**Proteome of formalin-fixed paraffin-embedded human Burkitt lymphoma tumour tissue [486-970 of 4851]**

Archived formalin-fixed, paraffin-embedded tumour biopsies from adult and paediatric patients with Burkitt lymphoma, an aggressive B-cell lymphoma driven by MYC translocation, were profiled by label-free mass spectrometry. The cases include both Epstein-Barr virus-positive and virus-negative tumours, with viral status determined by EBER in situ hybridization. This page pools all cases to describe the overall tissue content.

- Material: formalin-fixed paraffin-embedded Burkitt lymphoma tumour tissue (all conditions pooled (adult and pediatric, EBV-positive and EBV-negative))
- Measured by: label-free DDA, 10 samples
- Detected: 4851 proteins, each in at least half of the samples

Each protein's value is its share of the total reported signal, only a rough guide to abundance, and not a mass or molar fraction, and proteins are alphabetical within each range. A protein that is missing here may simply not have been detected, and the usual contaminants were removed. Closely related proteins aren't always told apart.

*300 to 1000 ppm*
AARS1 (Alanine--tRNA ligase, cytoplasmic); ACADM (Medium-chain specific acyl-CoA dehydrogenase, mitochondrial); ACIN1 (Apoptotic chromatin condensation inducer in the nucleus); ACO2 (Aconitate hydratase, mitochondrial); AIFM1 (Apoptosis-inducing factor 1, mitochondrial); AK2 (Adenylate kinase 2, mitochondrial); APEX1 (DNA repair nuclease/redox regulator APEX1); APOE (Apolipoprotein E); ARCN1 (Coatomer subunit delta); ARF5 (ADP-ribosylation factor 5); ARHGEF2 (Rho guanine nucleotide exchange factor 2); ARPC3 (Actin-related protein 2/3 complex subunit 3); ATAD3A (ATPase family AAA domain-containing protein 3A).
B3GALT6 (Beta-1,3-galactosyltransferase 6); C4B (Complement C4-B); CALD1 (Caldesmon); CAPN1 (Calpain-1 catalytic subunit); CD38 (ADP-ribosyl cyclase/cyclic ADP-ribose hydrolase 1); CFH (Complement factor H); CLTA (Clathrin light chain A); CNDP2 (Cytosolic non-specific dipeptidase); COPG2 (Coatomer subunit gamma-2); COTL1 (Coactosin-like protein); CTSZ (Cathepsin Z); DDX1 (ATP-dependent RNA helicase DDX1); DNM2 (Dynamin-2).
DUT (Deoxyuridine 5'-triphosphate nucleotidohydrolase, mitochondrial); EIF2S3 (Eukaryotic translation initiation factor 2 subunit 3); EIF3L (Eukaryotic translation initiation factor 3 subunit L); FKBP4 (Peptidyl-prolyl cis-trans isomerase FKBP4); FKBP5 (Peptidyl-prolyl cis-trans isomerase FKBP5); G3BP1 (Ras GTPase-activating protein-binding protein 1); GSTP1 (Glutathione S-transferase P); HADH (Hydroxyacyl-coenzyme A dehydrogenase, mitochondrial); HADHB (Trifunctional enzyme subunit beta, mitochondrial); HCLS1 (Hematopoietic lineage cell-specific protein); HK1 (Hexokinase-1); HMGB2 (High mobility group protein B2); HNRNPUL2 (Heterogeneous nuclear ribonucleoprotein U-like protein 2).
HSD17B4 (Peroxisomal multifunctional enzyme type 2); HSPA4 (Heat shock 70 kDa protein 4); KARS1 (Lysine--tRNA ligase); KRT8 (Keratin, type II cytoskeletal 8); LMAN2 (Vesicular integral-membrane protein VIP36); LRBA (Lipopolysaccharide-responsive and beige-like anchor protein); MACF1 (Microtubule-actin cross-linking factor 1, isoforms 1/2/3/4/5); MAPK1 (Mitogen-activated protein kinase 1); MYL12B (Myosin regulatory light chain 12B); NACA (Nascent polypeptide-associated complex subunit alpha); NAGK (N-acetyl-D-glucosamine kinase); NID1 (Nidogen-1); NLE1 (Notchless protein homolog 1).
NOP2 (28S rRNA (cytosine(4447)-C(5))-methyltransferase); NOP58 (Nucleolar protein 58); NPEPPS (Puromycin-sensitive aminopeptidase); PNN (Pinin); PSMA1 (Proteasome subunit alpha type-1); PSMA4 (Proteasome subunit alpha type-4); PSMB2 (Proteasome subunit beta type-2); PSMC2 (26S proteasome regulatory subunit 7); PSMD2 (26S proteasome non-ATPase regulatory subunit 2); PTGR1 (Prostaglandin reductase 1); RALY (RNA-binding protein Raly); RAP1B (Ras-related protein Rap-1b); RBM4 (RNA-binding protein 4).
RPL13A (Large ribosomal subunit protein uL13); RPL18A (Large ribosomal subunit protein eL20); RPL27 (Large ribosomal subunit protein eL27); RPL28 (Large ribosomal subunit protein eL28); RPL34 (Large ribosomal subunit protein eL34); RPN2 (Dolichyl-diphosphooligosaccharide--protein glycosyltransferase subunit 2); RPS17 (Small ribosomal subunit protein eS17); RPS27 (Small ribosomal subunit protein eS27); RRBP1 (Ribosome-binding protein 1); RTCB (RNA-splicing ligase RtcB homolog); SARNP (SAP domain-containing ribonucleoprotein); SEPTIN6 (Septin-6); SERBP1 (SERPINE1 mRNA-binding protein 1).
SF3A1 (Splicing factor 3A subunit 1); SFXN3 (Sideroflexin-3); SLC25A3 (Solute carrier family 25 member 3); SNRPD1 (Small nuclear ribonucleoprotein Sm D1); SNRPE (Small nuclear ribonucleoprotein E); SRGAP2 (SLIT-ROBO Rho GTPase-activating protein 2); SUPT16H (FACT complex subunit SPT16); TCEA1 (Transcription elongation factor A protein 1); TCERG1 (Transcription elongation regulator 1); TPP2 (Tripeptidyl-peptidase 2); TRAP1 (Heat shock protein 75 kDa, mitochondrial); TUBB2B (Tubulin beta-2B chain); TXN (Thioredoxin).
U2AF2 (Splicing factor U2AF 65 kDa subunit); USP7 (Ubiquitin carboxyl-terminal hydrolase 7); VDAC2 (Non-selective voltage-gated ion channel VDAC2); XPO5 (Exportin-5); YWHAB (14-3-3 protein beta/alpha).

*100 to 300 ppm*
ABCE1 (ATP-binding cassette sub-family E member 1); ACAA2 (3-ketoacyl-CoA thiolase, mitochondrial); ACADVL (Very long-chain specific acyl-CoA dehydrogenase, mitochondrial); ACAT1 (Acetyl-CoA acetyltransferase, mitochondrial); ACAT2 (Acetyl-CoA acetyltransferase, cytosolic); ACOT7 (Cytosolic acyl coenzyme A thioester hydrolase); ACSL4 (Long-chain-fatty-acid--CoA ligase 4); ACTR2 (Actin-related protein 2); AHSA1 (Activator of 90 kDa heat shock protein ATPase homolog 1); AKR1A1 (Aldo-keto reductase family 1 member A1); AKR1B1 (Aldo-keto reductase family 1 member B1); ALDH9A1 (4-trimethylaminobutyraldehyde dehydrogenase); ALYREF (THO complex subunit 4); ANK1 (Ankyrin-1); ANXA4 (Annexin A4); AP1B1 (AP-1 complex subunit beta-1).
API5 (Apoptosis inhibitor 5); APMAP (Adipocyte plasma membrane-associated protein); ARF3 (ADP-ribosylation factor 3); ARHGAP25 (Rho GTPase-activating protein 25); ARHGDIA (Rho GDP-dissociation inhibitor 1); ARHGEF1 (Rho guanine nucleotide exchange factor 1); ARPC1B (Actin-related protein 2/3 complex subunit 1B); ARPC5 (Actin-related protein 2/3 complex subunit 5); ATP2A3 (Sarcoplasmic/endoplasmic reticulum calcium ATPase 3); ATP5F1C (ATP synthase F(1) complex subunit gamma, mitochondrial); ATP5F1D (ATP synthase F(1) complex subunit delta, mitochondrial); ATP5PD (ATP synthase peripheral stalk subunit d, mitochondrial); ATP5PO (ATP synthase peripheral stalk subunit OSCP, mitochondrial); ATP6V1B2 (V-type proton ATPase subunit B, brain isoform); ATXN10 (Ataxin-10); B2M (Beta-2-microglobulin).
BANF1 (Barrier-to-autointegration factor); BRD4 (Bromodomain-containing protein 4); BUB3 (Mitotic checkpoint protein BUB3); C1QBP (Complement component 1 Q subcomponent-binding protein, mitochondrial); CADPS (Calcium-dependent secretion activator 1); CAPRIN1 (Caprin-1); CAPZA1 (F-actin-capping protein subunit alpha-1); CAVIN1 (Caveolae-associated protein 1); CBR1 (Carbonyl reductase [NADPH] 1); CBX5 (Chromobox protein homolog 5); CCAR1 (Cell division cycle and apoptosis regulator protein 1); CCAR2 (Cell cycle and apoptosis regulator protein 2); CD163 (Scavenger receptor cysteine-rich type 1 protein M130); CD44 (CD44 antigen); CD74 (HLA class II histocompatibility antigen gamma chain); CDC37 (Hsp90 co-chaperone Cdc37).
CDC40 (Pre-mRNA-processing factor 17); CDC42 (Cell division control protein 42 homolog); CDC5L (Cell division cycle 5-like protein); CDK11B (Cyclin-dependent kinase 11B); CIAPIN1 (Anamorsin); CKAP4 (Cytoskeleton-associated protein 4); CLU (Clusterin); CNN2 (Calponin-2); CNOT1 (CCR4-NOT transcription complex subunit 1); COL12A1 (Collagen alpha-1(XII) chain); COL18A1 (Collagen alpha-1(XVIII) chain); COL4A2 (Collagen alpha-2(IV) chain); COLGALT1 (Procollagen galactosyltransferase 1); COPB1 (Coatomer subunit beta); COPB2 (Coatomer subunit beta'); COPG1 (Coatomer subunit gamma-1).
CORO1C (Coronin-1C); CORO7 (Coronin-7); COX4I1 (Cytochrome c oxidase subunit 4 isoform 1, mitochondrial); COX5B (Cytochrome c oxidase subunit 5B, mitochondrial); CP (Ceruloplasmin); CPNE3 (Copine-3); CPSF6 (Cleavage and polyadenylation specificity factor subunit 6); CSDE1 (Cold shock domain-containing protein E1); CSK (Tyrosine-protein kinase CSK); CSTB (Cystatin-B); CTNNBL1 (Beta-catenin-like protein 1); CTPS1 (CTP synthase 1); CTSG (Cathepsin G); CYB5R3 (NADH-cytochrome b5 reductase 3); CYRIB (CYFIP-related Rac1 interactor B); DBN1 (Drebrin).
DCK (Deoxycytidine kinase); DCN (Decorin); DCTN1 (Dynactin subunit 1); DDOST (Dolichyl-diphosphooligosaccharide--protein glycosyltransferase 48 kDa subunit); DDX18 (ATP-dependent RNA helicase DDX18); DDX23 (Probable ATP-dependent RNA helicase DDX23); DDX46 (Probable ATP-dependent RNA helicase DDX46); DERPC (Decreased expression in renal and prostate cancer protein); DKC1 (H/ACA ribonucleoprotein complex subunit DKC1); DLAT (Dihydrolipoyllysine-residue acetyltransferase component of pyruvate dehydrogenase complex, mitochondrial); DLD (Dihydrolipoyl dehydrogenase, mitochondrial); DLST (Dihydrolipoyllysine-residue succinyltransferase component of 2-oxoglutarate dehydrogenase complex, mitochondrial); DNAJA2 (DnaJ homolog subfamily A member 2); DNAJB6 (DnaJ homolog subfamily B member 6); DNAJC7 (DnaJ homolog subfamily C member 7); DNAJC8 (DnaJ homolog subfamily C member 8).
DNM1L (Dynamin-1-like protein); DOCK2 (Dedicator of cytokinesis protein 2); DOCK8 (Dedicator of cytokinesis protein 8); DPYSL3 (Dihydropyrimidinase-related protein 3); ECH1 (Delta(3,5)-Delta(2,4)-dienoyl-CoA isomerase, mitochondrial); EDC4 (Enhancer of mRNA-decapping protein 4); EEF1B2 (Elongation factor 1-beta); EFEMP1 (EGF-containing fibulin-like extracellular matrix protein 1); EHD4 (EH domain-containing protein 4); EIF3D (Eukaryotic translation initiation factor 3 subunit D); EIF3F (Eukaryotic translation initiation factor 3 subunit F); EIF3H (Eukaryotic translation initiation factor 3 subunit H); EIF3I (Eukaryotic translation initiation factor 3 subunit I); EIF4B (Eukaryotic translation initiation factor 4B); EIF4G2 (Eukaryotic translation initiation factor 4 gamma 2); EIF4H (Eukaryotic translation initiation factor 4H).
ENTPD1 (Ectonucleoside triphosphate diphosphohydrolase 1); EPHX1 (Epoxide hydrolase 1); EPS15 (Epidermal growth factor receptor substrate 15); ERH (Enhancer of rudimentary homolog); ERP44 (Endoplasmic reticulum resident protein 44); ETF1 (Eukaryotic peptide chain release factor subunit 1); EZH2 (Histone-lysine N-methyltransferase EZH2); FBLN1 (Fibulin-1); FEN1 (Flap endonuclease 1); FKBP1A (Peptidyl-prolyl cis-trans isomerase FKBP1A); FKBP3 (Peptidyl-prolyl cis-trans isomerase FKBP3); FUCA1 (Tissue alpha-L-fucosidase); G6PD (Glucose-6-phosphate 1-dehydrogenase); GALK1 (Galactokinase); GATD3B (Putative glutamine amidotransferase-like class 1 domain-containing protein 3B, mitochondrial); GBP1 (Guanylate-binding protein 1).
GKN1 (Gastrokine-1); GLG1 (Golgi apparatus protein 1); GLO1 (Lactoylglutathione lyase); GLUD1 (Glutamate dehydrogenase 1, mitochondrial); GLUL (Glutamine synthetase); GNAI2 (Guanine nucleotide-binding protein G(i) subunit alpha-2); GNL3 (Guanine nucleotide-binding protein-like 3); GPNMB (Transmembrane glycoprotein NMB); GPX1 (Glutathione peroxidase 1); GRB2 (Growth factor receptor-bound protein 2); GSPT1 (Eukaryotic peptide chain release factor GTP-binding subunit ERF3A); GSTK1 (Glutathione S-transferase kappa 1); GSTO1 (Glutathione S-transferase omega-1); GTPBP4 (GTP-binding protein 4); H1-0 (Histone H1.0); H2AX (Histone H2AX).
HARS1 (Histidine--tRNA ligase, cytoplasmic); HDAC1 (Histone deacetylase 1); HDGF (Hepatoma-derived growth factor); HDLBP (Vigilin); HLA-DRB1 (HLA class II histocompatibility antigen, DRB1 beta chain); HNRNPA0 (Heterogeneous nuclear ribonucleoprotein A0); HNRNPAB (Heterogeneous nuclear ribonucleoprotein A/B); HP1BP3 (Heterochromatin protein 1-binding protein 3); HPX (Hemopexin); HSD17B10 (3-hydroxyacyl-CoA dehydrogenase type-2); HUWE1 (E3 ubiquitin-protein ligase HUWE1); IARS2 (Isoleucine--tRNA ligase, mitochondrial); IDH3A (Isocitrate dehydrogenase [NAD] subunit alpha, mitochondrial); IL4I1 (L-amino-acid oxidase); IRAG2 (Inositol 1,4,5-triphosphate receptor associated 2); ITGB2 (Integrin beta-2).
ITIH2 (Inter-alpha-trypsin inhibitor heavy chain H2); KDM2A (Lysine-specific demethylase 2A); KIF5B (Kinesin-1 heavy chain); KRT19 (Keratin, type I cytoskeletal 19); LAMB2 (Laminin subunit beta-2); LAMC1 (Laminin subunit gamma-1); LGALS3 (Galectin-3); LGALS9 (Galectin-9); LONP1 (Lon protease homolog, mitochondrial); LRRC40 (Leucine-rich repeat-containing protein 40); LRRC59 (Leucine-rich repeat-containing protein 59); LSP1 (Lymphocyte-specific protein 1); LTA4H (Leukotriene A-4 hydrolase); LTF (Lactotransferrin); LUC7L2 (Putative RNA-binding protein Luc7-like 2); LYZ (Lysozyme C).
MAP4 (Microtubule-associated protein 4); MARS1 (Methionine--tRNA ligase, cytoplasmic); MAT2A (S-adenosylmethionine synthase isoform type-2); MAT2B (Methionine adenosyltransferase 2 subunit beta); MDH1 (Malate dehydrogenase, cytoplasmic); ME2 (NAD-dependent malic enzyme, mitochondrial); MPO (Myeloperoxidase); MRC1 (Macrophage mannose receptor 1); MSH2 (DNA mismatch repair protein Msh2); MSH6 (DNA mismatch repair protein Msh6); MUC5AC (Mucin-5AC); MX1 (Interferon-induced GTP-binding protein Mx1); MYLK (Myosin light chain kinase, smooth muscle); MYO1C (Unconventional myosin-Ic); MYO1E (Unconventional myosin-Ie); NAMPT (Nicotinamide phosphoribosyltransferase).
NAP1L1 (Nucleosome assembly protein 1-like 1); NAP1L4 (Nucleosome assembly protein 1-like 4); NARS1 (Asparagine--tRNA ligase, cytoplasmic); NCAPD2 (Condensin complex subunit 1); NCBP1 (Nuclear cap-binding protein subunit 1); NCF1B (Putative neutrophil cytosol factor 1B); NCK1 (SH2/SH3 adapter protein NCK1); NDUFA9 (NADH dehydrogenase [ubiquinone] 1 alpha subcomplex subunit 9, mitochondrial); NDUFV1 (NADH dehydrogenase [ubiquinone] flavoprotein 1, mitochondrial); NELFE (Negative elongation factor E); NGLY1 (Peptide-N(4)-(N-acetyl-beta-glucosaminyl)asparagine amidase); NID2 (Nidogen-2); NOC2L (Nucleolar complex protein 2 homolog); NOLC1 (Nucleolar and coiled-body phosphoprotein 1); NSUN2 (RNA cytosine C(5)-methyltransferase NSUN2); NUBP2 (Cytosolic Fe-S cluster assembly factor NUBP2).
NUDC (Nuclear migration protein nudC); NUDT21 (Cleavage and polyadenylation specificity factor subunit 5); NUP155 (Nuclear pore complex protein Nup155); NUP160 (Nuclear pore complex protein Nup160); OGDH (2-oxoglutarate dehydrogenase complex component E1); OLA1 (Obg-like ATPase 1); ORM1 (Alpha-1-acid glycoprotein 1); PABPN1 (Polyadenylate-binding protein 2); PDCD4 (Programmed cell death protein 4); PDCD6 (Programmed cell death protein 6); PDHA1 (Pyruvate dehydrogenase E1 component subunit alpha, somatic form, mitochondrial); PDLIM1 (PDZ and LIM domain protein 1); PDS5A (Sister chromatid cohesion protein PDS5 homolog A); PES1 (Pescadillo homolog); PFAS (Phosphoribosylformylglycinamidine synthase); PFKL (ATP-dependent 6-phosphofructokinase, liver type).
PGAM5 (Serine/threonine-protein phosphatase PGAM5, mitochondrial); PGM1 (Phosphoglucomutase-1); PLAA (Phospholipase A-2-activating protein); PLEKHA2 (Pleckstrin homology domain-containing family A member 2); PLG (Plasminogen); PML (Protein PML); PNP (Purine nucleoside phosphorylase); POLE3 (DNA polymerase epsilon subunit 3); POLR2A (DNA-directed RNA polymerase II subunit RPB1); PPA1 (Inorganic pyrophosphatase); PPP1R12A (Protein phosphatase 1 regulatory subunit 12A); PPP6R3 (Serine/threonine-protein phosphatase 6 regulatory subunit 3); PRDX5 (Peroxiredoxin-5, mitochondrial); PRKAR1A (cAMP-dependent protein kinase type I-alpha regulatory subunit); PRMT1 (Protein arginine N-methyltransferase 1); PRMT5 (Protein arginine N-methyltransferase 5).
PRPF19 (Pre-mRNA-processing factor 19); PRPF31 (U4/U6 small nuclear ribonucleoprotein Prp31); PRPF4 (U4/U6 small nuclear ribonucleoprotein Prp4); PRRC2C (Protein PRRC2C); PSMA5 (Proteasome subunit alpha type-5); PSMA6 (Proteasome subunit alpha type-6); PSMB1 (Proteasome subunit beta type-1); PSMB8 (Proteasome subunit beta type-8); PSMB9 (Proteasome subunit beta type-9); PSMC1 (26S proteasome regulatory subunit 4); PSMC3 (26S proteasome regulatory subunit 6A); PSMD1 (26S proteasome non-ATPase regulatory subunit 1); PSMD11 (26S proteasome non-ATPase regulatory subunit 11); PSMD3 (26S proteasome non-ATPase regulatory subunit 3); PSME2 (Proteasome activator complex subunit 2); PSPC1 (Paraspeckle component 1).
PTGES3 (Prostaglandin E synthase 3); PTPRCAP (Protein tyrosine phosphatase receptor type C-associated protein); PUF60 (Poly(U)-binding-splicing factor PUF60); QARS1 (Glutamine--tRNA ligase); RAB11B (Ras-related protein Rab-11B); RAB27A (Ras-related protein Rab-27A); RAB7A (Ras-related protein Rab-7a); RANBP1 (Ran-specific GTPase-activating protein); RANGAP1 (Ran GTPase-activating protein 1); RAP1GDS1 (Rap1 GTPase-GDP dissociation stimulator 1); RARS1 (Arginine--tRNA ligase, cytoplasmic); RBM39 (RNA-binding protein 39); RCC1 (Regulator of chromosome condensation); RECQL (ATP-dependent DNA helicase Q1); RNF20 (E3 ubiquitin-protein ligase BRE1A); RNF213 (E3 ubiquitin-protein ligase RNF213).
RPA1 (Replication protein A 70 kDa DNA-binding subunit); RPL11 (Large ribosomal subunit protein uL5); RPL21 (Large ribosomal subunit protein eL21); RPL26L1 (Ribosomal protein uL24-like); RPL30 (Large ribosomal subunit protein eL30); RPL38 (Large ribosomal subunit protein eL38); RPL9 (Large ribosomal subunit protein uL6); RPS28 (Small ribosomal subunit protein eS28); RPS5 (Small ribosomal subunit protein uS7); RRP12 (RRP12-like protein); RRP9 (U3 small nucleolar RNA-interacting protein 2); RSL1D1 (Ribosomal L1 domain-containing protein 1); RTN4 (Reticulon-4); S100A4 (Protein S100-A4); S100A8 (Protein S100-A8); S100A9 (Protein S100-A9).
SARS1 (Serine--tRNA ligase, cytoplasmic); SART3 (Spliceosome associated factor 3, U4/U6 recycling protein); SDHA (Succinate dehydrogenase [ubiquinone] flavoprotein subunit, mitochondrial); SEC31A (Protein transport protein Sec31A); SEPTIN7 (Septin-7); SEPTIN9 (Septin-9); SERPINA3 (Alpha-1-antichymotrypsin); SERPINB1 (Leukocyte elastase inhibitor); SF3A3 (Splicing factor 3A subunit 3); SFXN1 (Sideroflexin-1); SH3BGRL (Adapter SH3BGRL); SIN3A (Paired amphipathic helix protein Sin3a); SLC25A18 (Mitochondrial glutamate carrier 2); SLC3A2 (Amino acid transporter heavy chain SLC3A2); SLC4A1 (Band 3 anion transport protein); SLIRP (SRA stem-loop-interacting RNA-binding protein, mitochondrial).
SLTM (SAFB-like transcription modulator); SMARCA4 (SWI/SNF-related matrix-associated actin-dependent regulator of chromatin subfamily A member 4); SMARCC1 (SWI/SNF complex subunit SMARCC1); SMC2 (Structural maintenance of chromosomes protein 2); SMTN (Smoothelin); SMU1 (WD40 repeat-containing protein SMU1); SNRNP70 (U1 small nuclear ribonucleoprotein 70 kDa); SNX1 (Sorting nexin-1); SOD2 (Superoxide dismutase [Mn], mitochondrial); SON (Protein SON); SPTA1 (Spectrin alpha chain, erythrocytic 1); SQOR (Sulfide:quinone oxidoreductase, mitochondrial); SRI (Sorcin); SRP14 (Signal recognition particle 14 kDa protein); SRP54 (Signal recognition particle subunit SRP54); SRP72 (Signal recognition particle subunit SRP72).
SRP9 (Signal recognition particle 9 kDa protein); SRRT (Serrate RNA effector molecule homolog); SRSF10 (Serine/arginine-rich splicing factor 10); SRSF9 (Serine/arginine-rich splicing factor 9); SSBP1 (Single-stranded DNA-binding protein, mitochondrial); SSR4 (Translocon-associated protein subunit delta); SSRP1 (FACT complex subunit SSRP1); ST13 (Hsc70-interacting protein); STRBP (Spermatid perinuclear RNA-binding protein); SUB1 (Activated RNA polymerase II transcriptional coactivator p15); SUCLG2 (Succinate--CoA ligase [GDP-forming] subunit beta, mitochondrial); SUMO3 (Small ubiquitin-related modifier 3); SYK (Tyrosine-protein kinase SYK); SYNRG (Synergin gamma); TARS1 (Threonine--tRNA ligase 1, cytoplasmic); TBCA (Tubulin-specific chaperone A).
TBCB (Tubulin-folding cofactor B); TCL1A (T-cell leukemia/lymphoma protein 1A); TFRC (Transferrin receptor protein 1); TGM2 (Protein-glutamine gamma-glutamyltransferase 2); THRAP3 (Thyroid hormone receptor-associated protein 3); TIMM44 (Mitochondrial import inner membrane translocase subunit TIM44); TLN2 (Talin-2); TMED9 (Transmembrane emp24 domain-containing protein 9); TMEM109 (Voltage-gated monoatomic cation channel TMEM109); TMOD3 (Tropomodulin-3); TMSB10 (Thymosin beta-10); TMX1 (Thioredoxin-related transmembrane protein 1); TNPO1 (Transportin-1); TNS1 (Tensin-1); TOP2B (DNA topoisomerase 2-beta); TPD52L2 (Tumor protein D54).
TPM1 (Tropomyosin alpha-1 chain); TPM4 (Tropomyosin alpha-4 chain); TPP1 (Tripeptidyl-peptidase 1); TPT1 (Translationally-controlled tumor protein); TRIM56 (E3 ubiquitin-protein ligase TRIM56); TRIP12 (E3 ubiquitin-protein ligase TRIP12); TRMT10C (tRNA methyltransferase 10 homolog C); TSTD1 (Thiosulfate:glutathione sulfurtransferase); TTLL12 (Tubulin--tyrosine ligase-like protein 12); TUBA1C (Tubulin alpha-1C chain); TUBGCP2 (Gamma-tubulin complex component 2); U2SURP (U2 snRNP-associated SURP motif-containing protein); UBA2 (SUMO-activating enzyme subunit 2); UBE2V1 (Ubiquitin-conjugating enzyme E2 variant 1); UFD1 (Ubiquitin recognition factor in ER-associated degradation protein 1); UGGT1 (UDP-glucose:glycoprotein glucosyltransferase 1).
UGP2 (UTP--glucose-1-phosphate uridylyltransferase); UNC45A (Protein unc-45 homolog A); UPF1 (Regulator of nonsense transcripts 1); UQCRFS1 (Cytochrome b-c1 complex subunit Rieske, mitochondrial); USF1 (Upstream stimulatory factor 1); USP11 (Ubiquitin carboxyl-terminal hydrolase 11); USP5 (Ubiquitin carboxyl-terminal hydrolase 5); VAT1 (Synaptic vesicle membrane protein VAT-1 homolog); VPS35 (Vacuolar protein sorting-associated protein 35); VPS51 (Vacuolar protein sorting-associated protein 51 homolog); VRK1 (Serine/threonine-protein kinase VRK1); VTN (Vitronectin); WARS1 (Tryptophan--tRNA ligase, cytoplasmic); WDFY4 (WD repeat- and FYVE domain-containing protein 4); WDR3 (WD repeat-containing protein 3); WDR76 (WD repeat-containing protein 76).
WNK1 (Serine/threonine-protein kinase WNK1); XAB2 (Pre-mRNA-splicing factor SYF1); XPNPEP1 (Xaa-Pro aminopeptidase 1); YARS1 (Tyrosine--tRNA ligase, cytoplasmic); YBX1 (Y-box-binding protein 1).